Title: Mitochondria isolated from rat hearts perfused with hyperglycemic buffer and subjected to ex vivo ischemia-reperfusion (rows 1–198 of 793)

Rat hearts were perfused ex vivo (Langendorff-style) with Krebs-Henseleit buffer containing high glucose, put through a period of ischemia followed by reperfusion, and mitochondria were then isolated from the cardiac tissue. The study asks how hyperglycemia alters the heart's sensitivity to ischemia-reperfusion injury, a setting relevant to diabetic patients who suffer a heart attack. Proteins were quantified by spectral counting.

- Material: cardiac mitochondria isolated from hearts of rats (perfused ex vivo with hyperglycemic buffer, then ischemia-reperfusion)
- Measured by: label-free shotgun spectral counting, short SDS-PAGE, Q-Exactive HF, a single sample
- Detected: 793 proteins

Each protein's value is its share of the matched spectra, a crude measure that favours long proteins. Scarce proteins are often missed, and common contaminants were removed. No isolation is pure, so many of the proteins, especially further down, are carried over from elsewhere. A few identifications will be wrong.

Atp5f1b [P10719]: 35000 ppm, annotated in: mitochondrion; Atp5f1a [P15999]: 31000 ppm, annotated in: mitochondrion and cell membrane; Ckmt2 [P09605]: 17000 ppm, annotated in: mitochondrion; Atp2a2 [P11507]: 16000 ppm, annotated in: endoplasmic reticulum and sarcoplasmic reticulum membrane; Slc25a4 [Q05962]: 15000 ppm, annotated in: mitochondrion and membrane; Nnt [A0A8I6A0P0]: 12000 ppm; Aco2 [Q9ER34]: 11000 ppm, annotated in: mitochondrion; Hadha [Q64428]: 11000 ppm, annotated in: mitochondrion.
Ndufs1 [Q66HF1]: 11000 ppm, annotated in: mitochondrion; Idh2 [P56574]: 9900 ppm, annotated in: mitochondrion; Ogdh [Q5XI78]: 9400 ppm, annotated in: mitochondrion and nucleus; Sdha [Q920L2]: 8900 ppm, annotated in: mitochondrion; Acsl1 [P18163]: 8400 ppm, annotated in: mitochondrion and peroxisome; Uqcrc1 [Q68FY0]: 8300 ppm, annotated in: mitochondrion; Ndufs2 [Q641Y2]: 7300 ppm, annotated in: mitochondrion; Acadvl [P45953]: 7100 ppm, annotated in: mitochondrion.
Acadl [P15650]: 6700 ppm, annotated in: mitochondrion; Immt [Q3KR86]: 6600 ppm, annotated in: mitochondrion; Hspd1 [P63039]: 6600 ppm, annotated in: mitochondrion; Gapdh [P04797]: 6600 ppm, annotated in: cytoplasm and cytosol; Mybpc3 [P56741]: 6500 ppm; Uqcrc2 [P32551]: 6400 ppm, annotated in: mitochondrion; Mdh2 [P04636]: 6400 ppm, annotated in: mitochondrion; Mb [Q9QZ76]: 6300 ppm, annotated in: cytoplasm and sarcoplasm.
Atp5pb [P19511]: 5700 ppm, annotated in: mitochondrion; Ckm [P00564]: 5700 ppm, annotated in: cytoplasm; Actn2 [A0A8I6ARF4]: 5700 ppm; Atp1a1 [P06685]: 5700 ppm, annotated in: cell membrane and basolateral cell membrane; Vdac1 [Q9Z2L0]: 5500 ppm, annotated in: mitochondrion and cell membrane; Hadhb [Q60587]: 5400 ppm, annotated in: mitochondrion and endoplasmic reticulum; Ryr2 [B0LPN4]: 5300 ppm, annotated in: sarcoplasmic reticulum membrane; Etfdh [Q6UPE1]: 5200 ppm, annotated in: mitochondrion.
Ndufv1 [A0A8I6ALF5]: 5200 ppm; Pygm [P09812]: 5200 ppm; Hspa9 [P48721]: 5100 ppm, annotated in: mitochondrion and nucleus; Pkm [P11980]: 5000 ppm, annotated in: cytoplasm and nucleus; Tufm [P85834]: 5000 ppm, annotated in: mitochondrion; Myh7 [P02564]: 5000 ppm, annotated in: cytoplasm and myofibril; Tpm1 [P04692]: 4900 ppm, annotated in: cytoplasm and cytoskeleton; Slc25a3 [P16036]: 4700 ppm, annotated in: mitochondrion.
Oxct1 [B2GV06]: 4700 ppm, annotated in: mitochondrion; Aldoa [P05065]: 4500 ppm, annotated in: cytoplasm and myofibril; Got2 [P00507]: 4500 ppm, annotated in: mitochondrion and cell membrane; Acaa2 [P13437]: 4500 ppm, annotated in: mitochondrion; Pdha1 [P26284]: 4400 ppm, annotated in: mitochondrion; Ldhb [P42123]: 4400 ppm, annotated in: cytoplasm and mitochondrion; rCG_33456 [A6HEK4]: 4400 ppm; Hk1 [P05708]: 4300 ppm, annotated in: mitochondrion and cytoplasm.
Cpt2 [P18886]: 4200 ppm, annotated in: mitochondrion; Acsf2 [Q499N5]: 4200 ppm, annotated in: mitochondrion; Cyc1 [D3ZFQ8]: 4100 ppm; Atp5f1c [P35435]: 4100 ppm, annotated in: mitochondrion; Hspa8 [P63018]: 4000 ppm, annotated in: cytoplasm and melanosome; Cpt1b [Q63704]: 4000 ppm, annotated in: mitochondrion; Dld [Q6P6R2]: 4000 ppm, annotated in: mitochondrion and nucleus; Slc25a13 [F1LZW6]: 4000 ppm, annotated in: mitochondrion.
Atp5po [Q06647]: 4000 ppm, annotated in: mitochondrion; Trim72 [A0JPQ4]: 3900 ppm, annotated in: cell membrane and sarcolemma; Acat1 [P17764]: 3900 ppm, annotated in: mitochondrion; Cox5b [P12075]: 3900 ppm, annotated in: mitochondrion; Ndufa9 [Q5BK63]: 3900 ppm, annotated in: mitochondrion; rCG_42519 [A6KSC0]: 3800 ppm; Sptan1 [P16086]: 3800 ppm, annotated in: cytoplasm and cytoskeleton; Aldh6a1 [Q02253]: 3700 ppm, annotated in: mitochondrion.
Vcp [P46462]: 3700 ppm, annotated in: cytoplasm and cytosol; Ahnak [A0ABK0LFP9]: 3700 ppm; Ndufa10 [Q561S0]: 3600 ppm, annotated in: mitochondrion; Aifm1 [Q9JM53]: 3600 ppm, annotated in: mitochondrion and cytoplasm; Pgk1 [P16617]: 3500 ppm, annotated in: cytoplasm and cytosol; Slc25a12 [F1LX07]: 3500 ppm, annotated in: mitochondrion; Cox4i1 [P10888]: 3500 ppm, annotated in: mitochondrion; Myom2 [A0A8I6AC90]: 3400 ppm.
Pdhb [P49432]: 3400 ppm, annotated in: mitochondrion; Hsp90ab1 [P34058]: 3400 ppm, annotated in: cytoplasm and melanosome; Lrpprc [Q5SGE0]: 3300 ppm, annotated in: mitochondrion and nucleus; Des [P48675]: 3200 ppm, annotated in: cytoplasm and myofibril; Aldh2 [P11884]: 3200 ppm, annotated in: mitochondrion; Sdhb [P21913]: 3200 ppm, annotated in: mitochondrion; Sptbn1 [A6JQC5]: 3100 ppm; Opa1 [Q2TA68]: 3100 ppm, annotated in: mitochondrion.
Dmd [P11530]: 3100 ppm, annotated in: cell membrane and sarcolemma; Mt-co2 [P00406]: 3100 ppm, annotated in: mitochondrion; Dlat [P08461]: 3100 ppm, annotated in: mitochondrion; Tubb4b [Q6P9T8]: 3000 ppm, annotated in: cytoplasm and cytoskeleton; Yjefn3 [A0ABK0LD16]: 3000 ppm; Atp5pd [P31399]: 3000 ppm, annotated in: mitochondrion; Maoa [P21396]: 2900 ppm, annotated in: mitochondrion; Ndufb9 [B5DER0]: 2900 ppm.
Srl [F1LWG8]: 2900 ppm; Ndufs3 [D3ZG43]: 2800 ppm; Echs1 [P14604]: 2800 ppm, annotated in: mitochondrion; Eno1 [P04764]: 2700 ppm, annotated in: cytoplasm and cell membrane; Vcl [P85972]: 2700 ppm, annotated in: cell membrane and cell junction; Cryab [P23928]: 2700 ppm, annotated in: cytoplasm and nucleus; Phb2 [Q5XIH7]: 2700 ppm, annotated in: mitochondrion and cytoplasm; Cox6c2 [P11951]: 2600 ppm, annotated in: mitochondrion.
Etfb [Q68FU3]: 2600 ppm, annotated in: mitochondrion; Cltc [P11442]: 2600 ppm, annotated in: cytoplasmic vesicle membrane and membrane; Etfa [P13803]: 2600 ppm, annotated in: mitochondrion; Myl3 [P16409]: 2500 ppm; Eno3 [P15429]: 2500 ppm, annotated in: cytoplasm; Hadh [Q9WVK7]: 2500 ppm, annotated in: mitochondrion; Hspa5 [P06761]: 2400 ppm, annotated in: endoplasmic reticulum and melanosome; Uqcrb [K3W4V0]: 2400 ppm.
Fabp3 [P07483]: 2400 ppm, annotated in: cytoplasm; Fh [P14408]: 2400 ppm, annotated in: mitochondrion and cytoplasm; Myl2 [P08733]: 2300 ppm, annotated in: cytoplasm and myofibril; Dbt [F7EMY8]: 2300 ppm; rCG_44606 [A6I4Q1]: 2300 ppm; Lonp1 [Q924S5]: 2300 ppm, annotated in: mitochondrion; Msn [O35763]: 2300 ppm, annotated in: cell membrane and cytoplasm; Cycs [P62898]: 2200 ppm, annotated in: mitochondrion.
Ehd1 [Q641Z6]: 2200 ppm, annotated in: recycling endosome membrane and early endosome membrane; Pgam2 [P16290]: 2200 ppm; Ndufa7 [F7FE81]: 2200 ppm; Eef2 [P05197]: 2200 ppm, annotated in: cytoplasm and nucleus; Hspg2 [F1LTJ5]: 2200 ppm; Got1 [P13221]: 2200 ppm, annotated in: cytoplasm; Pcca [P14882]: 2100 ppm, annotated in: mitochondrion; Cox5a [P11240]: 2000 ppm, annotated in: mitochondrion.
Sucla2 [A0A8I6A1U8]: 2000 ppm; Dlst [Q01205]: 2000 ppm, annotated in: mitochondrion and nucleus; Mdh1 [O88989]: 2000 ppm, annotated in: cytoplasm and cytosol; Afg3l2 [F1LN92]: 1900 ppm; Tpi1 [P48500]: 1900 ppm, annotated in: cytoplasm; Vdac2 [P81155]: 1900 ppm, annotated in: mitochondrion and membrane; Vwa8 [A0A0G2K3W1]: 1900 ppm; Ndufc2 [A6I691]: 1900 ppm.
Tuba4a [Q5XIF6]: 1900 ppm, annotated in: cytoplasm and cytoskeleton; Suclg1 [P13086]: 1900 ppm, annotated in: mitochondrion; Acads [P15651]: 1900 ppm, annotated in: mitochondrion; Acadm [P08503]: 1900 ppm, annotated in: mitochondrion; Vim [P31000]: 1900 ppm, annotated in: cytoplasm and cytoskeleton; Cavin1 [P85125]: 1800 ppm, annotated in: membrane and caveola; Uqcrfs1 [P20788]: 1800 ppm, annotated in: mitochondrion; Vdac3 [Q9R1Z0]: 1800 ppm, annotated in: mitochondrion and membrane.
Ndufv2 [P19234]: 1800 ppm, annotated in: mitochondrion; Slc25a11 [P97700]: 1800 ppm, annotated in: mitochondrion; Nipsnap2 [Q5RK08]: 1800 ppm; Ndufs8 [A0A8I6AL00]: 1800 ppm; Pygb [P53534]: 1800 ppm; Eef1a2 [P62632]: 1800 ppm, annotated in: endoplasmic reticulum; Pccb [P07633]: 1800 ppm, annotated in: mitochondrion; Anxa5 [P14668]: 1800 ppm.
Ldha [P04642]: 1700 ppm, annotated in: cytoplasm; Suclg2 [A0A8I6AHY6]: 1700 ppm; Pgm1 [P38652]: 1700 ppm, annotated in: cytoplasm; Casq2 [P51868]: 1700 ppm, annotated in: sarcoplasmic reticulum lumen; P56571 (ES1 protein homolog, mitochondrial): 1700 ppm, annotated in: mitochondrion; Ndufb8 [B2RYS8]: 1700 ppm; Agl [A6HVA9]: 1700 ppm; Glud1 [P10860]: 1700 ppm, annotated in: mitochondrion and endoplasmic reticulum.
Letm1 [Q5XIN6]: 1700 ppm, annotated in: mitochondrion; Phb1 [P67779]: 1700 ppm, annotated in: mitochondrion and nucleus; Samm50 [Q6AXV4]: 1700 ppm, annotated in: mitochondrion and cytoplasm; Ndufa12 [F1LXA0]: 1700 ppm; Tnnt2 [P50753]: 1700 ppm; Mccc2 [Q5XIT9]: 1700 ppm, annotated in: mitochondrion; Crat [Q704S8]: 1600 ppm, annotated in: endoplasmic reticulum and peroxisome; Bckdha [P11960]: 1600 ppm, annotated in: mitochondrion.
Coq9 [Q68FT1]: 1600 ppm, annotated in: mitochondrion; Coq8a [Q5BJQ0]: 1600 ppm, annotated in: mitochondrion; Ndufs7 [F7ELE5]: 1600 ppm; Slc25a5 [Q09073]: 1600 ppm, annotated in: mitochondrion and membrane; Myom1 [A0A8I6GBP8]: 1600 ppm; Myh9 [Q62812]: 1600 ppm, annotated in: cytoplasm and cytoskeleton; Ehd2 [Q4V8H8]: 1600 ppm, annotated in: cell membrane and membrane; Acad9 [B1WC61]: 1600 ppm, annotated in: mitochondrion.
Tln1 [G3V852]: 1500 ppm; Anxa2 [Q07936]: 1500 ppm, annotated in: secreted and extracellular space; Ndufb10 [A6HCX0]: 1500 ppm; Ckb [P07335]: 1500 ppm, annotated in: cytoplasm and cytosol; Atp5mf [D3ZAF6]: 1500 ppm, annotated in: mitochondrion; Plec [P30427]: 1500 ppm, annotated in: cytoplasm and cytoskeleton; Bcat2 [O35854]: 1500 ppm, annotated in: mitochondrion; Gpi [Q6P6V0]: 1500 ppm, annotated in: cytoplasm and secreted.
Idh3a [Q99NA5]: 1500 ppm, annotated in: mitochondrion; Iars2 [A0A0G2K261]: 1500 ppm; Chchd3 [A0A8I6AD55]: 1500 ppm; Ivd [P12007]: 1500 ppm, annotated in: mitochondrion; Ndufa6 [D4A3V2]: 1500 ppm; Acss1 [D3ZZN3]: 1400 ppm; Dync1h1 [P38650]: 1400 ppm, annotated in: cytoplasm and cytoskeleton; Mccc1 [Q5I0C3]: 1400 ppm, annotated in: mitochondrion.
Slc25a20 [P97521]: 1400 ppm, annotated in: mitochondrion; Mmut [D3ZKG1]: 1400 ppm; Ndufb6 [A6IIR1]: 1300 ppm; Tnni3 [P23693]: 1300 ppm; Bdh1 [P29147]: 1200 ppm, annotated in: mitochondrion; Pfkm [P47858]: 1200 ppm, annotated in: cytoplasm; Eci2 [Q5XIC0]: 1200 ppm, annotated in: peroxisome and mitochondrion; Ech1 [Q62651]: 1200 ppm, annotated in: mitochondrion and peroxisome.
Fam162a [Q4QQV3]: 1200 ppm, annotated in: mitochondrion; Pdhx [Q7TQ85]: 1200 ppm; Uba1 [Q5U300]: 1100 ppm, annotated in: cytoplasm and mitochondrion; Mt-nd5 [P11661]: 1100 ppm, annotated in: mitochondrion; Atp5mg [Q6PDU7]: 1100 ppm, annotated in: mitochondrion; A6IS32 (NADH dehydrogenase [ubiquinone] iron-sulfur protein 5): 1100 ppm.

Oxidative phosphorylation and energy-transfer proteins rank high, including ATP synthase alpha and beta subunits, mitochondrial creatine kinase, the ADP/ATP translocase and TCA-cycle and fatty-acid oxidation enzymes. Sarcomeric and sarcoplasmic reticulum proteins such as cardiac myosin, myosin-binding protein C and SERCA2 are also prominent, so this is a crude mitochondrial fraction carrying myofibrillar material. Spectral counts also favour very large proteins, which inflates the standing of the ryanodine receptor. Values are shares of total spectral counts, not absolute amounts.